Metaproteome of medieval human dental calculus from two European burial sites

Dental calculus is dental plaque that mineralizes during life, trapping oral bacteria, host immune proteins and traces of food, and it can survive in burials for centuries. Calculus from people buried at two medieval European sites was analysed by shotgun proteomics to help reconstruct their diets alongside stable isotope data. The identified proteins come from humans, oral microbes and possibly dietary plants or animals.

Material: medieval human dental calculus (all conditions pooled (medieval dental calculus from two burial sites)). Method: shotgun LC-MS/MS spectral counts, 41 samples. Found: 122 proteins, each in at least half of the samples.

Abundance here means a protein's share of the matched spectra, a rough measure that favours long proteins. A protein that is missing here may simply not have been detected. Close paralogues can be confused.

Alpha-1-antitrypsin (SERPINA1) from Homo sapiens: 10%; Myeloperoxidase (MPO) from Homo sapiens: 6.4%; Antithrombin-III (SERPINC1) from Pongo abelii: 5.5%; Glyceraldehyde-3-phosphate dehydrogenase (GAPD) from Mastigamoeba balamuthi: 5.3%; Protein S100-A9 (S100A9) from Homo sapiens: 4.7%; Collagen alpha-2(I) chain (COL1A2) from Homo sapiens: 2.6%, seen in 38 of 41; Protein S100-A8 (S100A8) from Homo sapiens: 2.4%; Collagen alpha-1(I) chain (COL1A1) from Tapirus terrestris: 2.3%, seen in 34 of 41; Alpha-1-antichymotrypsin (SERPINA3) from Homo sapiens: 2.2%; Glyceraldehyde-3-phosphate dehydrogenase (gap) from Streptococcus dysgalactiae: 1.6%; Elongation factor Tu (tuf) from Micrococcus luteus: 1.5%, seen in 37 of 41; Peptidoglycan recognition protein 1 (PGLYRP1) from Homo sapiens: 1.3%, seen in 40 of 41; Enolase (eno) from Corynebacterium diphtheriae: 0.98%, seen in 40 of 41; Taurine--pyruvate aminotransferase (tpa) from Bilophila wadsworthia: 0.94%, seen in 32 of 41; Resistin (RETN) from Homo sapiens: 0.89%, seen in 37 of 41; Collagen alpha-2(I) chain (Col1a2) from Rattus norvegicus: 0.87%, seen in 25 of 41; Complement C3 (C3) from Homo sapiens: 0.84%, seen in 33 of 41; Small ribosomal subunit protein bS1 (rpsA) from Mycolicibacterium smegmatis: 0.84%, seen in 36 of 41; Minor fimbrium subunit Mfa1 (mfa1) from Porphyromonas gingivalis: 0.83%, seen in 34 of 41; Eosinophil cationic protein (RNASE3) from Homo sapiens: 0.78%, seen in 37 of 41; Glucose-6-phosphate isomerase (pgi) from Cutibacterium acnes: 0.75%, seen in 37 of 41; Enolase (eno) from Beutenbergia cavernae: 0.74%, seen in 37 of 41; Myeloblastin (PRTN3) from Homo sapiens: 0.69%, seen in 39 of 41; Elongation factor Tu (tuf) from Aquifex pyrophilus: 0.68%, seen in 39 of 41; Leukocyte elastase inhibitor (SERPINB1) from Homo sapiens: 0.63%, seen in 29 of 41; 60 kDa chaperonin 2 GroEL2 (groEL2) from Mycobacterium avium: 0.61%, seen in 35 of 41; Phosphoglycerate kinase (pgk) from Beutenbergia cavernae: 0.58%, seen in 35 of 41.
Lys-gingipain (kgp) from Porphyromonas gingivalis: 0.57%, seen in 26 of 41; Isethionate sulfite-lyase (islA) from Desulfovibrio desulfuricans: 0.57%, seen in 25 of 41; Enolase (eno) from Streptococcus pneumoniae: 0.56%, seen in 24 of 41; Neutrophil elastase (ELANE) from Homo sapiens: 0.56%, seen in 31 of 41; Azurocidin (AZU1) from Homo sapiens: 0.54%, seen in 34 of 41; Glyceraldehyde-3-phosphate dehydrogenase (gap) from Spirosoma pollinicola: 0.53%, seen in 36 of 41; 2,3-bisphosphoglycerate-dependent phosphoglycerate mutase (gpmA) from Mycobacterium sp. TKK-01-0059: 0.52%, seen in 36 of 41; 2,3-bisphosphoglycerate-dependent phosphoglycerate mutase (gpmA) from Corynebacterium kroppenstedtii: 0.52%, seen in 37 of 41; Neutrophil defensin 1 (DEFA1) from Pan troglodytes: 0.49%, seen in 23 of 41; Outer membrane protein 40 (PG_0694) from Porphyromonas gingivalis: 0.46%, seen in 31 of 41; (Fragment) (LTF) from Homo sapiens: 0.44%, seen in 25 of 41; Chaperonin GroEL 2 (groEL2) from Myxococcus xanthus: 0.44%; Uncharacterized protein (TRITD_4Av1G184290) from Triticum turgidum: 0.44%, seen in 37 of 41; Pyruvate-flavodoxin oxidoreductase (nifJ) from Klebsiella pneumoniae: 0.44%, seen in 33 of 41; Polyribonucleotide nucleotidyltransferase (pnp) from Kineococcus radiotolerans: 0.42%, seen in 30 of 41; Elongation factor Tu (tuf) from Streptococcus mutans: 0.41%, seen in 26 of 41; Enolase (eno) from Lachnospira eligens: 0.39%, seen in 35 of 41; Enolase (eno) from Syntrophomonas wolfei: 0.39%, seen in 34 of 41; DNA-directed RNA polymerase subunit alpha (rpoA) from Bifidobacterium adolescentis: 0.38%, seen in 37 of 41; Chaperonin GroEL 2 (groEL2) from Cereibacter sphaeroides: 0.37%, seen in 33 of 41; Short-chain-enoyl-CoA hydratase (crt) from Clostridium acetobutylicum: 0.37%, seen in 28 of 41; ATP synthase subunit beta (atpD) from Clavibacter michiganensis: 0.37%, seen in 21 of 41; Fructose-bisphosphate aldolase class 1 (fbaB) from Escherichia coli: 0.37%, seen in 38 of 41; Enolase (eno) from Cutibacterium acnes: 0.36%, seen in 37 of 41; ATP synthase subunit alpha (atpA) from Clostridium perfringens: 0.35%, seen in 25 of 41; Small ribosomal subunit protein uS10 (rpsJ) from Clavibacter sepedonicus: 0.35%, seen in 34 of 41; Major fimbrium subunit FimA type-1 (fimA) from Porphyromonas gingivalis: 0.34%, seen in 24 of 41.
Elongation factor Tu (tuf1) from Azoarcus sp.: 0.34%, seen in 23 of 41; Acetyl-CoA acetyltransferase (thlA) from Clostridioides difficile: 0.34%, seen in 37 of 41; Glutamate dehydrogenase (BA723_09805) from Helicobacter sp. CLO-3: 0.33%, seen in 26 of 41; Bactericidal permeability-increasing protein (BPI) from Homo sapiens: 0.32%, seen in 27 of 41; Glyceraldehyde-3-phosphate dehydrogenase 1 (gap1) from Streptomyces avermitilis: 0.31%, seen in 25 of 41; Glyceraldehyde-3-phosphate dehydrogenase (gap) from Aquifex aeolicus: 0.31%, seen in 30 of 41; Fumarate hydratase class II (fumC) from Staphylococcus saprophyticus: 0.31%, seen in 28 of 41; Small ribosomal subunit protein uS10 (rpsJ) from Beutenbergia cavernae: 0.3%, seen in 24 of 41; Phosphoenolpyruvate carboxykinase [GTP] (pckG) from Corynebacterium diphtheriae: 0.3%, seen in 29 of 41; Chaperonin GroEL (groEL) from Tropheryma whipplei: 0.3%, seen in 33 of 41; Diacetylchitobiose uptake system ATP-binding protein MsiK (msiK) from Streptomyces coelicolor: 0.29%, seen in 30 of 41; Polyphosphate kinase 2 (ppk2) from Mycobacterium tuberculosis: 0.29%, seen in 32 of 41; ATP synthase subunit beta (atpD) from Herpetosiphon aurantiacus: 0.29%, seen in 27 of 41; Enolase (eno) from Fusobacterium nucleatum: 0.29%, seen in 27 of 41; Transcription termination factor Rho 1 (rho1) from Ehrlichia chaffeensis: 0.28%, seen in 37 of 41; Sulfate adenylyltransferase (sat) from Desulfovibrio desulfuricans: 0.28%, seen in 36 of 41; Large ribosomal subunit protein uL22 (rplV) from Bifidobacterium adolescentis: 0.26%, seen in 31 of 41; Large ribosomal subunit protein uL11 (rplK) from Arthrobacter sp.: 0.26%, seen in 29 of 41; DNA-directed RNA polymerase subunit beta' (rpoC) from Cutibacterium acnes: 0.25%, seen in 23 of 41; Enolase (eno) from Christiangramia forsetii: 0.25%, seen in 25 of 41; V-type ATP synthase beta chain (atpB) from Clostridioides difficile: 0.25%, seen in 29 of 41; Small ribosomal subunit protein uS3 (rpsC) from Arthrobacter sp.: 0.24%, seen in 36 of 41; Keratin, type I cytoskeletal 10 (KRT10) from Canis lupus: 0.24%, seen in 31 of 41; Glyceraldehyde-3-phosphate dehydrogenase (gap) from Zymomonas mobilis: 0.22%, seen in 25 of 41; Small ribosomal subunit protein uS4 (rpsD) from Arthrobacter sp.: 0.21%, seen in 29 of 41; Prolactin-inducible protein homolog (PIP) from Pongo pygmaeus: 0.21%, seen in 24 of 41; Translation initiation factor IF-1 (infA) from Mycobacterium ulcerans: 0.21%, seen in 26 of 41.
Major outer membrane protein P.IB (por) from Neisseria sicca: 0.21%, seen in 22 of 41; Uracil phosphoribosyltransferase (upp) from Burkholderia ambifaria: 0.2%, seen in 32 of 41; Enolase (eno) from Ruminiclostridium cellulolyticum: 0.2%, seen in 24 of 41; Glycerol kinase (glpK) from Solibacter usitatus: 0.2%, seen in 28 of 41; Small ribosomal subunit protein uS7 (rpsG) from Kocuria rhizophila: 0.2%, seen in 30 of 41; Elongation factor Tu (tuf) from Beutenbergia cavernae: 0.2%, seen in 22 of 41; Fructose-bisphosphate aldolase class 1 (fda) from Staphylococcus aureus: 0.19%, seen in 22 of 41; ATP synthase subunit beta (atpD) from Bifidobacterium animalis: 0.19%, seen in 23 of 41; Malate dehydrogenase (mdh) from Cutibacterium acnes: 0.18%, seen in 25 of 41; Elongation factor G (fusA) from Kineococcus radiotolerans: 0.18%, seen in 24 of 41; Enolase (eno) from Bacillus thuringiensis: 0.18%, seen in 25 of 41; Isethionate sulfite-lyase (iseG) from Nitratidesulfovibrio vulgaris: 0.17%, seen in 24 of 41; Antileukoproteinase (SLPI) from Homo sapiens: 0.17%, seen in 26 of 41; Immunoglobulin kappa constant (IGKC) from Homo sapiens: 0.17%, seen in 23 of 41; Pyruvate kinase (STHE1630_00464) from Streptococcus thermophilus: 0.17%, seen in 23 of 41; Gingipain R1 (rgpA) from Porphyromonas gingivalis: 0.17%, seen in 22 of 41; Immunoglobulin gamma-1 heavy chain (P0DOX5) from Homo sapiens: 0.17%, seen in 23 of 41; Large ribosomal subunit protein uL5 (rplE) from Methylobacillus flagellatus: 0.16%, seen in 24 of 41; Elongation factor Tu (tuf) from Buchnera aphidicola: 0.16%, seen in 27 of 41; Elongation factor Tu 1 (tuf1) from Shewanella baltica: 0.16%, seen in 26 of 41; DNA-directed RNA polymerase subunit beta (rpoB) from Francisella tularensis: 0.16%, seen in 26 of 41; Glutamate dehydrogenase (KEK_03281) from Mycolicibacterium thermoresistibile: 0.16%, seen in 22 of 41; Phosphoglycerate kinase (pgk) from Streptococcus pyogenes: 0.15%, seen in 21 of 41; Transthyretin (TTR) from Homo sapiens: 0.15%, seen in 25 of 41; Formate acetyltransferase (pflB) from Enterobacter sp. RIT 418: 0.15%, seen in 23 of 41; Serpin B3 (SERPINB3) from Homo sapiens: 0.15%, seen in 23 of 41; Phosphoglucomutase (alpha-D-glucose-1,6-bisphosphate-dependent) (DBY73_012695) from Enterobacter sp. RIT 418: 0.15%, seen in 24 of 41.
Serine--tRNA ligase (serS) from Clavibacter sepedonicus: 0.15%, seen in 23 of 41; Plasma protease C1 inhibitor (SERPING1) from Homo sapiens: 0.14%, seen in 25 of 41; 2-isopropylmalate synthase (leuA) from Thermobifida fusca: 0.13%, seen in 23 of 41; Serum amyloid P-component (APCS) from Homo sapiens: 0.13%, seen in 22 of 41; Co-chaperonin GroES (groES) from Nocardia farcinica: 0.13%, seen in 24 of 41; Chaperonin GroEL 1 (groEL1) from Acaryochloris marina: 0.13%, seen in 24 of 41; Phosphoglycerate kinase (pgk) from Corynebacterium aurimucosum: 0.13%, seen in 22 of 41; Large ribosomal subunit protein bL19 (rplS) from Leifsonia xyli: 0.12%, seen in 22 of 41; Glycine--tRNA ligase (glyQS) from Mycobacterium tuberculosis: 0.12%, seen in 21 of 41; DNA-directed RNA polymerase subunit beta (rpoB) from Clavibacter michiganensis: 0.12%, seen in 21 of 41; Putative methyl-accepting chemotaxis protein YoaH (yoaH) from Bacillus subtilis: 0.11%, seen in 21 of 41; Global transcriptional regulator CodY (codY) from Streptococcus equi: 0.11%, seen in 21 of 41; Small ribosomal subunit protein uS4 (rpsD) from Streptococcus pneumoniae: 0.098%, seen in 21 of 41; Elongation factor G (fusA) from Beutenbergia cavernae: 0.094%, seen in 21 of 41.

The human proteins are mostly from neutrophils and the inflammatory response, including myeloperoxidase, S100-A8/A9, neutrophil elastase, azurocidin, myeloblastin and defensin, along with plasma protease inhibitors, which fits gingival inflammation and crevicular fluid becoming trapped in plaque. Lys-gingipain, the Mfa1 fimbrium and outer membrane protein 40 point to Porphyromonas gingivalis, a periodontal pathogen, and a wheat protein is a possible dietary trace. Values are shares of spectral counts, not absolute amounts. Ancient proteins are degraded and identifications rest on few spectra, and collagen could come from bone or handling as well as from food.